DSTYK (Dual serine/threonine and tyrosine protein kinase) in Homo sapiens

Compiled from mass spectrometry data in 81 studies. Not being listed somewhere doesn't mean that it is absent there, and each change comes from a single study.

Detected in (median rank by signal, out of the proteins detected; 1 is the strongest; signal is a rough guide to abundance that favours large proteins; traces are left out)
KCNR cells | rank 380 of 8700 (1 study)
Mast97 cells | rank 400 of 8700 (1 study)
MAST109 cells | rank 460 of 8700 (1 study)
K029A cells | rank 520 of 6600 (1 study)
MEL202 R625G-DEG cells | rank 1600 of 7900 (1 study)
UPMD2 cells | rank 1600 of 3200 (1 study)
92-1 cells | rank 1600 of 2900 (1 study)
heart left ventricle | rank 2300 of 5500 (1 study)
MNT-1 cells | rank 2400 of 5800 (2 studies, 1200 to 3600)
pelvis bone marrow | rank 2500 of 5500 (1 study)
SW620 cells | rank 2800 of 6800 (1 study)
iPSC-derived dopaminergic neurons | rank 3200 of 8800 (1 study)
SK-MEL-28 cells | rank 3700 of 11000 (1 study)
dentate gyrus | rank 2600 of 4900 (1 study)
kidney tubular epithelial cells | rank 3700 of 9200 (1 study)
WM239A cells | rank 3200 of 7200 (1 study)
SW1990 cells | rank 3300 of 7000 (1 study)
vertebra bone marrow | rank 2900 of 5400 (1 study)
D283 Med cells | rank 4000 of 9600 (1 study)
blastocyst | rank 3300 of 5800 (1 study)
melanoma | rank 3800 of 7400 (2 studies, 2800 to 4800)
BT-549 cells | rank 3800 of 7200 (2 studies, 3000 to 4700)
Merkel cell carcinoma xenograft tumor (Homo sapiens with Mus musculus) | rank 4800 of 11000 (1 study)
MCF7 cells | rank 4200 of 8000 (3 studies, 1700 to 4900)
OPM-2 cells | rank 4300 of 8100 (1 study)
lymphoma cell lines | rank 4800 of 9100 (1 study)
white matter | rank 4200 of 6900 (1 study)
MDA-MB-231 cells | rank 4700 of 8300 (2 studies, 3100 to 6200)
LP-1 cells | rank 4600 of 8100 (1 study)
iPSC-derived cardiomyocytes | rank 5400 of 11000 (1 study)
articular chondrocytes | rank 4400 of 7200 (1 study)
NB1 cells | rank 4800 of 8300 (2 studies, 3800 to 5700)
osteoblasts | rank 4500 of 7100 (1 study)
KM12C cells | rank 4400 of 6800 (1 study)
U2OS cells | rank 5000 of 8700 (3 studies, 4500 to 6100)
A375 cells | rank 5100 of 9000 (1 study)
iPSC-derived retinal pigment epithelium | rank 4700 of 7600 (1 study)
HAP1 cells | rank 5000 of 8500 (3 studies, 2500 to 5200)
HEK293T cells | rank 5000 of 8500 (3 studies, 4300 to 6900)
K562 cells | rank 4800 of 7700 (3 studies, 4400 to 5700)
SW480 cells | rank 4600 of 6900 (1 study)
prefrontal cortex | rank 5100 of 8500 (1 study)
PANC-1 cells | rank 5000 of 7800 (1 study)
LS180 cells | rank 5900 of 11000 (1 study)
foreskin fibroblasts | rank 5400 of 9000 (1 study)
SH-SY5Y cells | rank 5500 of 9000 (6 studies, 430 to 6300)
ovarian tumor | rank 5500 of 8900 (1 study)
bone marrow mesenchymal stem cells | rank 4900 of 7100 (1 study)
NCI-H660 cells | rank 5800 of 9500 (1 study)
embryonic stem cells | rank 5800 of 9300 (2 studies, 5700 to 5800)
colorectal tumor | rank 6000 of 10000 (1 study)
HCT116 cells | rank 6100 of 9900 (2 studies, 4900 to 7300)
HEK293 cells | rank 6100 of 9800 (2 studies, 5200 to 7100)
iPSC-derived neural cells | rank 5700 of 8300 (1 study)
LNCaP cells | rank 5900 of 8800 (1 study)
embryoid bodies | rank 6000 of 9000 (1 study)
1321N1 cells | rank 6600 of 11000 (1 study)
MDA-MB-468 cells | rank 6700 of 11000 (1 study)
PC-3 cells | rank 6200 of 9000 (1 study)
Huh7 cells | rank 7600 of 11000 (1 study)

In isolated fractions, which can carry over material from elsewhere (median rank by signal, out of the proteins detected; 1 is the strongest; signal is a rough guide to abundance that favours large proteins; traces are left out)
A549 cells, late endosomes (Homo sapiens with Influenza A virus) | rank 2000 of 7200 (1 study)

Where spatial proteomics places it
cytosol | NCI-H1568 cells, NCI-H2009 cells

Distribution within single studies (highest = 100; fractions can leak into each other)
BT-549 cells 100, MCF7 cells 78, LCC2 cells 70, HCC1569 cells 64, down to HCC70 cells 47
SK-MEL-1 cells 100, SH-4 cells 26, SK-MEL-3 cells 26, G-361 cells 14, down to A375 cells 6
RPMI-8402 cells 100, TALL-104 cells 75, 697 cells 74, CCRF-HSB-2 cells 73, down to P30-OHKUBO cells 24
white adipose tissue 100, stromal vascular fraction 40
SW1990 cells 100, MIA PaCa-2 cells 5

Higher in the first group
cortical organoids (IDMA medium) vs undifferentiated iPSCs [10-week cortical organoids differentiated from human induced pluripotent stem cells vs human induced pluripotent stem cells (UCLiOO017-A-1 line)]: quantified only in IDMA organoid (n=3)
Torin plus ATR inhibitor vs Torin alone [cultured human cells (FamB set)]: 1.5x (n=4)
MVA infection with cytosine arabinoside (18 h) vs mock-infected [human HFFF-TERT telomerase-immortalised foreskin fibroblasts]: 1.5x (n=2)
Torin2 (24 h) vs DMSO [human HMC3 microglial cells]: 1.5x (n=3)
day 1 vs day 0 of neuronal differentiation [H9 human embryonic stem cells differentiating into induced neurons by NGN2 induction]: 1.4x (n=2)
day 2 vs day 0 of neuronal differentiation [H9 human embryonic stem cells differentiating into induced neurons by NGN2 induction]: 1.3x (n=2)
day 60 vs day 5 of maturation, wild type [human iPSC-derived cardiomyocytes]: 3.8x (n=3)
day 60 vs day 5 of maturation, cTnC D65A mutant [human iPSC-derived cardiomyocytes]: 8.7x (n=3)
MYLIP knockdown vs non-targeting control [lysosomes isolated by Lyso-IP from human K562 CRISPRi cells (total lysosomal extract)]: 2.3x (n=3)
hydroxychloroquine vs water control [human MIA PaCa-2 pancreatic cancer cells]: quantified only in HCQ (n=3)
day 3 vs day 0 of neuronal induction, 2D culture [human ReNcell neural stem cells differentiated into neurons]: 1.8x (n=2)
day 8 vs day 0 of neuronal induction, 2D culture [human ReNcell neural stem cells differentiated into neurons]: 1.5x (n=2)
day 18 vs day 0 of neuronal induction, 2D culture [human ReNcell neural stem cells differentiated into neurons]: 1.6x (n=2)

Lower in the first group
DMAG-17 (3 days) vs untreated [proliferative early-passage human IMR90 lung fibroblasts]: 1.7x (n=3)
iPSC 201B7 vs parental dermal fibroblasts [human induced pluripotent stem cells 201B7 vs human dermal fibroblasts HDF1388 in culture]: 4.4x (n=3)
HSV-1 (MOI 0.1, 5 days) vs mock infection [human iPSC-derived (KOLF2.1J) neurons differentiated for 21 days]: quantified only in mock 5 d (n=3)
chronic BRAF-inhibitor resistant vs parental, both DMSO-treated [human K029A melanoma cells]: 12x (n=3)
ATP6V1E1 knockdown vs non-targeting control [lysosomes isolated by Lyso-IP from human K562 CRISPRi cells (total lysosomal extract)]: 1.6x (n=3)
compound T (48 h) vs DMSO [human LNCaP cells]: 1.6x (n=3)
tamoxifen-resistant (TAMR) vs parental, both serum-starved and unstimulated [human MCF7 breast cancer cells]: 1.8x (n=3)

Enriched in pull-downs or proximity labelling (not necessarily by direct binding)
APEX2-ULK1 vs APEX2 alone, both with FIP200 siRNA [APEX2 proximity-labelling streptavidin pull-downs from human HEK293 Flp-In T-REx cells]: 2.5x (n=3)
XO44 probe pull-down vs no-probe control [XO44 probe pull-downs from human HEK293T cells]: quantified only in Probe only (n=2)
XO44 probe vs no probe [XO44 kinase-probe pull-downs from human HEK293T cells]: quantified only in probe only (n=2)
probe XO44 (2 µM, 1 h) vs DMSO [probe-labelled proteins enriched by NeutrAvidin pull-down from human Jurkat cells]: 9.5x (n=3)
1 µM XO44 probe vs no probe (DMSO only) [XO44 probe pull-downs from human MV4-11 cells]: quantified only in Probe only (n=2)

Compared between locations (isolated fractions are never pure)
late vs early endosomes, infected without amphotericin B [Homo sapiens A549 cells]: 5x higher (n=3)
whole adipose tissue vs stromal vascular fraction [Homo sapiens]: 2.5x higher (n=7)

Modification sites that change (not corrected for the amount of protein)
S10 phosphorylation (Q6XUX3): 10% serum (10 min) vs untreated [human cardiac myocytes (HCM) in culture]: 7.8x higher (n=4)
T929 phosphorylation (Q6XUX3): MRTX1257 (24 h) vs DMSO [human MIA PaCa-2 pancreatic cancer cells]: 2.7x higher (n=4)